Homo sapiens COQ8B, Atypical kinase COQ8B, mitochondrial [Q96D53] (entries 1 to 158 of 316)

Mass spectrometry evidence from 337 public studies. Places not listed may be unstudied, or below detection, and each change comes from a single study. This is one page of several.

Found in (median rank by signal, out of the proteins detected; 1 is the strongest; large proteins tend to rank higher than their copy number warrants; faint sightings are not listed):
* SU.86.86 cells — rank 640 of 7900 (1 study)
* proximal tubular epithelial cells — rank 1500 of 6400 (1 study)
* A549-hACE2 cells — rank 1700 of 6700 (1 study)
* A549-hACE2 cells (Homo sapiens with Severe acute respiratory syndrome coronavirus 2) — rank 1800 of 6700 (1 study)
* A549 cells (Homo sapiens with Human adenovirus C serotype 5) — rank 1800 of 5600 (1 study)
* T-REx-293 cells — rank 2400 of 8900 (1 study)
* OV231 cells — rank 2200 of 7200 (1 study)
* ERα-CALUX cells — rank 1800 of 4700 (1 study)
* U2OS cells — rank 2200 of 6700 (12 studies, middle half 2000 to 3000)
* TT cells — rank 2500 of 8100 (1 study)
* DAOY cells — rank 2400 of 7000 (1 study)
* A549 cells (Homo sapiens with Influenza A virus) — rank 2700 of 8600 (3 studies, 1900 to 2900)
* BT-20 cells — rank 2600 of 8100 (1 study)
* KURAMOCHI cells — rank 2100 of 5100 (1 study)
* HEK293T cells (Homo sapiens with Severe acute respiratory syndrome coronavirus 2) — rank 2300 of 5200 (1 study)
* iPSC-derived cardioids — rank 2200 of 4600 (1 study)
* MDA-MB-468 cells — rank 3000 of 8800 (2 studies, 2900 to 3100)
* A549 cells (Homo sapiens with Simian adenovirus Y25 with Severe acute respiratory syndrome coronavirus 2) — rank 2600 of 6400 (1 study)
* A549 cells — rank 2600 of 6500 (23 studies, middle half 2400 to 3000)
* SK-MEL-28 cells — rank 3400 of 11000 (1 study)
* Ishikawa cells — rank 2700 of 6800 (1 study)
* Calu-3 cells — rank 2900 of 7400 (2 studies, 2400 to 3300)
* KYSE-270 cells — rank 3100 of 8300 (1 study)
* A549-ACE2 cells (Homo sapiens with Severe acute respiratory syndrome coronavirus 2) — rank 2600 of 5700 (1 study)
* MUTZ-3 cells — rank 2200 of 4200 (1 study)
* LS180 cells — rank 3500 of 11000 (1 study)
* lymphoma cell lines — rank 3300 of 9100 (1 study)
* pericytes — rank 2800 of 6500 (1 study)
* granulosa cells — rank 2300 of 4600 (1 study)
* pericytes (Homo sapiens with Severe acute respiratory syndrome coronavirus 2) — rank 2800 of 6500 (1 study)
* A549-ACE2 cells — rank 2600 of 5700 (1 study)
* pericytes (Homo sapiens with Human immunodeficiency virus 1 with Severe acute respiratory syndrome coronavirus 2) — rank 2800 of 6500 (1 study)
* cancer cell lines — rank 3000 of 7300 (1 study)
* Calu-3 cells (Homo sapiens with Severe acute respiratory syndrome coronavirus 2) — rank 3000 of 7400 (4 studies, 2700 to 3300)
* cervical squamous cell carcinoma cells — rank 2800 of 6300 (1 study)
* N/TERT-1 keratinocytes — rank 3000 of 6900 (1 study)
* A549 cells (Homo sapiens with Severe acute respiratory syndrome coronavirus 2) — rank 2800 of 6000 (2 studies, 2600 to 2900)
* A549-ACE2 cells (Homo sapiens with Severe acute respiratory syndrome-related coronavirus) — rank 2700 of 5700 (1 study)
* cardiac organoids — rank 2300 of 3900 (1 study)
* OV81.2 cells — rank 3100 of 7200 (1 study)
* iPSC-derived cardiomyocytes — rank 2900 of 6100 (4 studies, 2100 to 4400)
* Ramos cells — rank 3000 of 6600 (1 study)
* K029A cells — rank 3000 of 6600 (1 study)
* pancreatic cancer cells — rank 3000 of 6300 (3 studies, 1800 to 4300)
* embryoid bodies — rank 3200 of 7200 (1 study)
* HEK293 cells — rank 3200 of 7200 (18 studies, middle half 2700 to 4100)
* A2780 cells — rank 3200 of 7300 (3 studies, 2900 to 3600)
* LNCaP cells — rank 3300 of 7600 (2 studies, 2600 to 3900)
* UPMM3 cells — rank 2100 of 3200 (1 study)
* cultured breast cell line — rank 3200 of 6900 (1 study)
* VCaP cells — rank 3000 of 6300 (2 studies, 2800 to 3300)
* valve interstitial cells — rank 3400 of 7600 (1 study)
* NCI-H660 cells — rank 3700 of 9500 (1 study)
* 22Rv1 cells — rank 3200 of 6700 (3 studies, 2500 to 4500)
* glioblastoma primary cells — rank 2200 of 3200 (1 study)
* iPSC-derived macrophages — rank 3800 of 9100 (1 study)
* A375 cells — rank 3300 of 6900 (6 studies, 2900 to 4900)
* KM12 cells — rank 2600 of 4300 (1 study)
* cultured cancer cells — rank 3700 of 8300 (1 study)
* SW480 cells — rank 3600 of 7900 (5 studies, 2900 to 4600)
* differentiated neural progenitor cells — rank 3100 of 5900 (1 study)
* hepatocytes — rank 2900 of 5100 (1 study)
* PSN1 cells — rank 3900 of 8900 (1 study)
* iPSC-derived microglia — rank 3400 of 6700 (2 studies, 3200 to 3700)
* SaOS-2 cells — rank 3500 of 7000 (1 study)
* Flp-In T-REx 293 cells — rank 3900 of 8300 (1 study)
* induced pluripotent stem cells — rank 3800 of 7800 (12 studies, middle half 3600 to 4700)
* CD4+ T cells — rank 3800 of 7700 (2 studies, 3600 to 4000)
* Caco-2 cells — rank 3400 of 6300 (2 studies, 3200 to 3700)
* stem cell-derived cerebral organoids — rank 3200 of 5600 (1 study)
* astrocytes (Homo sapiens with Human immunodeficiency virus 1 with Severe acute respiratory syndrome coronavirus 2) — rank 3200 of 5600 (1 study)
* OVCAR-3 cells — rank 4000 of 8700 (2 studies, 1800 to 6200)
* RKO cells — rank 3700 of 7100 (4 studies, 3400 to 4500)
* HEK293T cells — rank 3800 of 7400 (13 studies, middle half 3300 to 4700)
* COR-L24 cells — rank 4100 of 8500 (1 study)
* NCI-H292 cells — rank 3400 of 6000 (1 study)
* SCaBER cells — rank 3300 of 5400 (1 study)
* astrocytes (Homo sapiens with Severe acute respiratory syndrome coronavirus 2) — rank 3300 of 5600 (1 study)
* glioblastoma cells — rank 4200 of 8700 (2 studies, 3100 to 5200)
* iPSC-derived neural cells — rank 4100 of 8300 (1 study)
* HT-29 cells — rank 4100 of 8300 (4 studies, 3200 to 4800)
* D283 Med cells — rank 4400 of 9600 (1 study)
* LS1034 cells — rank 4000 of 7900 (1 study)
* TEX cells — rank 3700 of 6800 (1 study)
* HCT-15 cells — rank 3400 of 5400 (1 study)
* kidney cortex — rank 3600 of 6200 (1 study)
* U-87 MG cells — rank 4100 of 7900 (2 studies, 3900 to 4300)
* organotypic epidermis — rank 3800 of 6700 (1 study)
* embryonic stem cells — rank 4200 of 8100 (4 studies, 3500 to 4300)
* Caco-2 cells (Homo sapiens with Severe acute respiratory syndrome coronavirus 2) — rank 3700 of 6300 (2 studies, 3600 to 3700)
* induced hepatocytes — rank 3500 of 5900 (1 study)
* MCF7 and T47D cells — rank 4000 of 7400 (1 study)
* osteoblasts — rank 3900 of 7100 (1 study)
* H1299 cells — rank 4000 of 7500 (2 studies, 3100 to 5000)
* MCF10A cells — rank 4000 of 7300 (4 studies, 2700 to 5500)
* colorectal cancer organoids — rank 3700 of 6300 (2 studies, 3200 to 4200)
* KM12L4a cells — rank 3500 of 5600 (1 study)
* induced neurons — rank 4400 of 8700 (2 studies, 3800 to 5000)
* A-498 cells — rank 4000 of 7400 (1 study)
* mammary xenograft tumor (Homo sapiens with Mus musculus) — rank 4200 of 8100 (1 study)
* A375R cells — rank 3500 of 5600 (1 study)
* MCF-7 cells — rank 4200 of 7800 (10 studies, middle half 3400 to 4900)
* MEL202 R625G-DEG cells — rank 4200 of 7900 (1 study)
* Flp-In 293 cells — rank 4200 of 7700 (1 study)
* giant cell tumor of bone cells — rank 4000 of 7000 (1 study)
* MIA PaCa-2 cells — rank 3900 of 6500 (4 studies, 3800 to 4800)
* SW620 cells — rank 4100 of 7200 (2 studies, 3900 to 4200)
* colorectal tumor — rank 4800 of 10000 (1 study)
* astrocytes — rank 3600 of 5600 (1 study)
* HEK293 Flp-In cells — rank 4400 of 8400 (1 study)
* LM3 cells — rank 3500 of 5300 (1 study)
* glioma stem cells — rank 4500 of 8500 (2 studies, 3800 to 5200)
* retinal pigment epithelium — rank 4100 of 7100 (1 study)
* soleus muscle — rank 3700 of 5800 (1 study)
* microglia — rank 4200 of 7200 (1 study)
* endothelial colony forming cells — rank 4500 of 8300 (1 study)
* liver sinusoidal endothelial cells — rank 4100 of 6800 (1 study)
* fibroblasts — rank 4300 of 7600 (1 study)
* esophagus — rank 3900 of 6000 (1 study)
* NCI-H1568 cells — rank 4200 of 7200 (1 study)
* WM239A cells — rank 4200 of 7200 (1 study)
* SW1463 cells — rank 4600 of 8600 (1 study)
* brain organoids (Homo sapiens with Oropouche virus) — rank 3700 of 5200 (1 study)
* foreskin fibroblasts — rank 4300 of 7200 (1 study)
* HCT116 cells — rank 4300 of 7000 (12 studies, middle half 3700 to 4600)
* HepG2 cells — rank 4600 of 8200 (8 studies, middle half 2600 to 5200)
* SK-N-BE(2) cells — rank 4400 of 7600 (1 study)
* ARPE-19 cells — rank 4700 of 8300 (1 study)
* prostate cancer organoids — rank 4300 of 7100 (1 study)
* liver spheroids — rank 4000 of 5900 (1 study)
* MV4-11 cells — rank 4400 of 7400 (3 studies, 4400 to 5700)
* gastric cancer cell lines — rank 4500 of 7500 (1 study)
* IMR-90 cells — rank 4500 of 7500 (1 study)
* prostate cancer cells — rank 5100 of 9600 (1 study)
* bone marrow plasma cells — rank 4000 of 5900 (1 study)
* MM.1S cells — rank 4700 of 8300 (1 study)
* JeKo-1 cells — rank 3900 of 5500 (1 study)
* skin organoid epidermis — rank 4400 of 7100 (1 study)
* Huh7 cells — rank 4500 of 7300 (4 studies, 3900 to 4900)
* lung adenocarcinoma cells — rank 4500 of 7100 (2 studies, 3300 to 5600)
* SKM-1 cells — rank 4100 of 6000 (1 study)
* monocyte-derived macrophages — rank 4200 of 6300 (2 studies, 3800 to 4600)
* cerebral organoids — rank 4500 of 7300 (2 studies, 3600 to 5400)
* Jurkat cells — rank 4700 of 8000 (4 studies, 2100 to 5500)
* patient-derived tumoroids — rank 4300 of 6600 (1 study)
* NCI-H2030 cells — rank 4200 of 6200 (1 study)
* HAP1 cells — rank 4500 of 7200 (7 studies, 2300 to 5200)
* renal proximal tubular epithelial cells (Homo sapiens with BK polyomavirus) — rank 4600 of 7500 (1 study)
* hepatic stellate cells — rank 4300 of 6400 (1 study)
* kidney tubular epithelial cells — rank 5200 of 9200 (1 study)
* pancreatic islets — rank 4500 of 6900 (1 study)
* bone marrow mesenchymal stem cells — rank 4500 of 7100 (1 study)
* kidney tubulointerstitium — rank 4500 of 6800 (1 study)
* 1321N1 cells — rank 5600 of 11000 (1 study)
* fibroblasts (Homo sapiens with Human betaherpesvirus 5) — rank 4500 of 6900 (1 study)
* mobilized peripheral blood CD34+ cells — rank 5000 of 8300 (1 study)
* enteroids — rank 4300 of 6300 (1 study)
* PANC-1 cells — rank 5100 of 8600 (1 study)